**Uric acid (entries 1 to 253 of 507)**

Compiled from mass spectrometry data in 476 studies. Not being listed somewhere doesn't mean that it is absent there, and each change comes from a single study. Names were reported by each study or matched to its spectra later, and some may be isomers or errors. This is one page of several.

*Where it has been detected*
blood plasma (Homo sapiens) — 68 studies
blood serum (Mus musculus) — 32 studies
blood serum (Homo sapiens) — 31 studies
liver (Mus musculus) — 31 studies
blood plasma (Mus musculus) — 24 studies
heart (Mus musculus) — 13 studies
feces (Homo sapiens) — 12 studies
urine (Homo sapiens) — 12 studies
kidney (Mus musculus) — 10 studies
lung (Mus musculus) — 9 studies
cerebrospinal fluid (Homo sapiens) — 7 studies
feces (Mus musculus) — 7 studies
liver (Rattus norvegicus) — 7 studies
saliva (Homo sapiens) — 6 studies
gastrocnemius muscle (Mus musculus) — 6 studies
blood plasma (Rattus norvegicus) — 6 studies
liver (Homo sapiens) — 5 studies
K562 cells (Homo sapiens) — 5 studies
cecal contents (Mus musculus) — 5 studies
bone marrow-derived macrophages (Mus musculus) — 5 studies
cerebrospinal fluid (Mus musculus) — 5 studies
spleen (Mus musculus) — 5 studies
cultured cells (Escherichia coli) — 4 studies
blood (Homo sapiens) — 4 studies
skeletal muscle (Mus musculus) — 4 studies
urine (Mus musculus) — 4 studies
hippocampus (Mus musculus) — 4 studies
hippocampus (Rattus norvegicus) — 4 studies
feces (microbial community with Homo sapiens) — 4 studies
skeletal muscle (Bos taurus) — 3 studies
HEK293T cells (Homo sapiens) — 3 studies
breast milk (Homo sapiens) — 3 studies
left ventricle (Homo sapiens) — 3 studies
bronchoalveolar lavage fluid (Mus musculus) — 3 studies
brown adipose tissue (Mus musculus) — 3 studies
CD8 T cells (Mus musculus) — 3 studies
quadriceps muscle (Mus musculus) — 3 studies
brain (Mus musculus) — 3 studies
colon (Mus musculus) — 3 studies
cecum (Mus musculus) — 3 studies
cultured cells (Saccharomyces cerevisiae) — 3 studies
uterine fluid (Bos taurus) — 2 studies
L1 larva (Caenorhabditis elegans) — 2 studies
blood serum (Canis lupus familiaris) — 2 studies
whole body (Drosophila melanogaster) — 2 studies
head (Drosophila melanogaster) — 2 studies
prostate cancer cell lines (Homo sapiens) — 2 studies
stomach cancer cell lines (Homo sapiens) — 2 studies
thyroid cancer cells (Homo sapiens) — 2 studies
urinary tract cancer cells (Homo sapiens) — 2 studies
MDA-MB-231 cells (Homo sapiens) — 2 studies
platelets (Homo sapiens) — 2 studies
glioblastoma (Homo sapiens) — 2 studies
U2OS cells (Homo sapiens) — 2 studies
red blood cells (Homo sapiens) — 2 studies
SEM cells (Homo sapiens) — 2 studies
duodenum (Mus musculus) — 2 studies
placenta (Mus musculus) — 2 studies
blood (Mus musculus) — 2 studies
cecal contents (Mus musculus with Clostridium sporogenes) — 2 studies
feces (Mus musculus with Clostridium sporogenes) — 2 studies
CD4+ T cells (Mus musculus) — 2 studies
cerebral cortex (Mus musculus) — 2 studies
frontal cortex (Mus musculus) — 2 studies
cortex (Mus musculus) — 2 studies
heart (Rattus norvegicus) — 2 studies
blood serum (Rattus norvegicus) — 2 studies
right ventricle (Rattus norvegicus) — 2 studies
lung (Rattus norvegicus) — 2 studies
feces (microbial community with Mus musculus) — 2 studies
eggs (Aedes albopictus) — 1 study
bulb (Allium sativum) — 1 study
whole animal (Aphaenogaster picea) — 1 study
inflorescence (Arabidopsis thaliana) — 1 study
leaf (Arabidopsis thaliana) — 1 study
root (Arabidopsis thaliana) — 1 study
blood serum (Bos indicus) — 1 study
blood plasma (Bos taurus) — 1 study
whole organism (Caenorhabditis elegans) — 1 study
whole animal (Caenorhabditis elegans) — 1 study
cultured cells (Candida albicans) — 1 study
duodenum (Canis lupus familiaris) — 1 study
ileum (Canis lupus familiaris) — 1 study
biceps femoris muscle (Canis lupus familiaris) — 1 study
long digital extensor muscle (Canis lupus familiaris) — 1 study
feces (Canis lupus familiaris) — 1 study
blood plasma (Capra hircus) — 1 study
whole larvae (Centroptilum triangulifer) — 1 study
protonema (Ceratodon purpureus) — 1 study
hemolymph (Cherax tenuimanus) — 1 study
root (Cynodon transvaalensis with Belonolaimus longicaudatus) — 1 study
whole larva (Danio rerio) — 1 study
embryo (Danio rerio) — 1 study
larva (Danio rerio) — 1 study
eye (Danio rerio) — 1 study
fin (Danio rerio) — 1 study
intestine (Danio rerio) — 1 study
liver (Danio rerio) — 1 study
muscle (Danio rerio) — 1 study
blood serum (Danio rerio) — 1 study
larva (Drosophila melanogaster) — 1 study
whole body (Drosophila pseudoobscura) — 1 study
whole body (Drosophila sechellia) — 1 study
whole body (Drosophila simulans) — 1 study
fruit (Eriobotrya japonica) — 1 study
feces (Felis catus) — 1 study
fruit (Fragaria x ananassa) — 1 study
autonomic ganglia cancer cell lines (Homo sapiens) — 1 study
biliary tract cancer cell lines (Homo sapiens) — 1 study
bone cancer cell lines (Homo sapiens) — 1 study
breast cancer cell lines (Homo sapiens) — 1 study
central nervous system cancer cell lines (Homo sapiens) — 1 study
endometrium cancer cell lines (Homo sapiens) — 1 study
haematopoietic and lymphoid cancer cell lines (Homo sapiens) — 1 study
kidney cancer cell lines (Homo sapiens) — 1 study
large intestine cancer cell lines (Homo sapiens) — 1 study
liver cancer cell lines (Homo sapiens) — 1 study
lung cancer cell lines (Homo sapiens) — 1 study
esophagus cancer cell lines (Homo sapiens) — 1 study
ovary cancer cell lines (Homo sapiens) — 1 study
pancreas cancer cell lines (Homo sapiens) — 1 study
pleura cancer cell lines (Homo sapiens) — 1 study
salivary gland cancer cell lines (Homo sapiens) — 1 study
skin cancer cell lines (Homo sapiens) — 1 study
soft tissue cancer cell lines (Homo sapiens) — 1 study
upper aerodigestive tract cancer cell lines (Homo sapiens) — 1 study
infant stool (Homo sapiens) — 1 study
colon (Homo sapiens) — 1 study
A549 cells (Homo sapiens) — 1 study
pancreas (Homo sapiens) — 1 study
scalp (Homo sapiens) — 1 study
armpit skin surface (Homo sapiens) — 1 study
HL-60 cells (Homo sapiens) — 1 study
keratinocytes (Homo sapiens) — 1 study
pancreatic cyst fluid (Homo sapiens) — 1 study
fibroblasts (Homo sapiens) — 1 study
prostate (Homo sapiens) — 1 study
skeletal muscle (Homo sapiens) — 1 study
muscle (Homo sapiens) — 1 study
neuroblastoma cell lines (Homo sapiens) — 1 study
osteosarcoma cell lines (Homo sapiens) — 1 study
ovarian cancer cell lines (Homo sapiens) — 1 study
pancreatic cancer cell lines (Homo sapiens) — 1 study
soft tissue sarcoma cells (Homo sapiens) — 1 study
upper aerodigestive cancer cells (Homo sapiens) — 1 study
foreskin (Homo sapiens) — 1 study
blood serum (Homo sapiens with Plasmodium falciparum) — 1 study
OVCAR-8 cells (Homo sapiens) — 1 study
NCI/ADR-RES cells (Homo sapiens) — 1 study
blood platelets (Homo sapiens) — 1 study
HT-1080 cells (Homo sapiens) — 1 study
HK-2 cells (Homo sapiens) — 1 study
786-O cells (Homo sapiens) — 1 study
786-M1A cells (Homo sapiens) — 1 study
786-M2A cells (Homo sapiens) — 1 study
HOG cells (Homo sapiens) — 1 study
intestinal lumen (Homo sapiens) — 1 study
stool (Homo sapiens) — 1 study
neutrophils (Homo sapiens) — 1 study
thyroid (Homo sapiens) — 1 study
fallopian tube epithelial cells (Homo sapiens) — 1 study
ovarian cancer cells (Homo sapiens) — 1 study
UOK262 cells (Homo sapiens) — 1 study
amniotic fluid (Homo sapiens) — 1 study
prostate tumor xenograft (Homo sapiens with Mus musculus) — 1 study
multiple myeloma cells (Homo sapiens) — 1 study
CD8 CAR-T cells (Homo sapiens) — 1 study
feces (Homo sapiens with Campylobacter) — 1 study
primary tumor (Homo sapiens) — 1 study
metastatic tumor (Homo sapiens) — 1 study
skin-derived cells (Homo sapiens) — 1 study
BT-474 cells (Homo sapiens) — 1 study
CAL-120 cells (Homo sapiens) — 1 study
HCC1806 cells (Homo sapiens) — 1 study
MDA-MB-468 cells (Homo sapiens) — 1 study
SUM159PT cells (Homo sapiens) — 1 study
pulmonary artery smooth muscle cells (Homo sapiens) — 1 study
MDA-MB-453 cells (Homo sapiens) — 1 study
lymphoblastoid cells (Homo sapiens) — 1 study
MIA PaCa-2 cells (Homo sapiens) — 1 study
vitreous humor (Homo sapiens) — 1 study
MCF10A cells (Homo sapiens) — 1 study
MCF7 cells (Homo sapiens) — 1 study
natural killer cells (Homo sapiens) — 1 study
IMR-90 cells (Homo sapiens) — 1 study
clear cell renal cell carcinoma (Homo sapiens) — 1 study
kidney (Homo sapiens) — 1 study
right atrium (Homo sapiens) — 1 study
right ventricle (Homo sapiens) — 1 study
HEK293 cells (Homo sapiens) — 1 study
cerebral cortex (Homo sapiens) — 1 study
cerebellum (Homo sapiens) — 1 study
lymphoblastoid cell lines (Homo sapiens) — 1 study
iPSC-derived forebrain neurons (Homo sapiens) — 1 study
SEM cells from CNS (Homo sapiens) — 1 study
glioma stem cells (Homo sapiens) — 1 study
embryo (Hordeum vulgare) — 1 study
whole insects (Insecta) — 1 study
foregut and midgut (Kyphosus hawaiiensis) — 1 study
leaf (Lactuca sativa) — 1 study
liver (Macaca fascicularis) — 1 study
blood serum (Macaca fascicularis) — 1 study
hepatic portal vein serum (Macaca fascicularis) — 1 study
blood plasma (Macaca mulatta) — 1 study
fruit (Malus domestica) — 1 study
pupa (Megachile rotundata) — 1 study
brain (Mesocricetus auratus) — 1 study
juvenile (Metacarcinus magister) — 1 study
blood plasma (Mirounga angustirostris) — 1 study
gut (Mus musculus) — 1 study
ileal contents (Mus musculus) — 1 study
brown adipocytes (Mus musculus) — 1 study
esophagus (Mus musculus) — 1 study
ileum (Mus musculus) — 1 study
jejunum (Mus musculus) — 1 study
cervix (Mus musculus) — 1 study
vagina (Mus musculus) — 1 study
bone marrow (Mus musculus) — 1 study
hindbrain (Mus musculus) — 1 study
induced pluripotent stem cells (Mus musculus) — 1 study
embryonic stem cells (Mus musculus) — 1 study
feces (Mus musculus with Bacteroides acidifaciens) — 1 study
feces (Mus musculus with Clostridia) — 1 study
feces (Mus musculus with Escherichia coli) — 1 study
RAW264.7 cells (Mus musculus) — 1 study
RAW264.7 cells (Mus musculus with murine norovirus 1) — 1 study
heart left ventricle (Mus musculus) — 1 study
cecal contents (Mus musculus with Clostridioides difficile) — 1 study
blood serum (Mus musculus with Pseudomonas aeruginosa) — 1 study
kidney cortex (Mus musculus) — 1 study
small intestine contents (Mus musculus) — 1 study
cecal contents (Mus musculus with Bacteroides thetaiotaomicron with Clostridium sporogenes with Escherichia coli) — 1 study
cecal contents (Mus musculus with Bacteroides thetaiotaomicron with Clostridium sporogenes with Escherichia coli with Clostridioides difficile) — 1 study
cecal contents (Mus musculus with Bacteroides thetaiotaomicron) — 1 study
cecal contents (Mus musculus with Citrobacter portucalensis) — 1 study
feces (Mus musculus with Bacteroides thetaiotaomicron) — 1 study
feces (Mus musculus with Anaerostipes sp.) — 1 study
feces (Mus musculus with Citrobacter portucalensis) — 1 study
blood serum (Mus musculus with Bacteroides thetaiotaomicron with Collinsella aerofaciens with Eubacterium rectale with Parabacteroides distasonis with Edwardsiella tarda) — 1 study
blood serum (Mus musculus with Bacteroides thetaiotaomicron with Collinsella aerofaciens with Eubacterium rectale with Parabacteroides distasonis with Edwardsiella tarda with Clostridium sporogenes) — 1 study
blood serum (Mus musculus with Bacteroides thetaiotaomicron) — 1 study
blood serum (Mus musculus with Clostridium sporogenes) — 1 study
blood serum (Mus musculus with Citrobacter portucalensis) — 1 study
urine (Mus musculus with Bacteroides thetaiotaomicron with Collinsella aerofaciens with Eubacterium rectale with Parabacteroides distasonis with Edwardsiella tarda) — 1 study
urine (Mus musculus with Bacteroides thetaiotaomicron with Collinsella aerofaciens with Eubacterium rectale with Parabacteroides distasonis with Edwardsiella tarda with Clostridium sporogenes) — 1 study
urine (Mus musculus with Bacteroides thetaiotaomicron) — 1 study
urine (Mus musculus with Anaerostipes sp.) — 1 study
urine (Mus musculus with Citrobacter portucalensis) — 1 study
blood plasma (Mus musculus with Plasmodium chabaudi) — 1 study
podocytes (Mus musculus) — 1 study
macrophages (Mus musculus) — 1 study
macrophages (Mus musculus with Homo sapiens) — 1 study
peritoneal macrophages (Mus musculus) — 1 study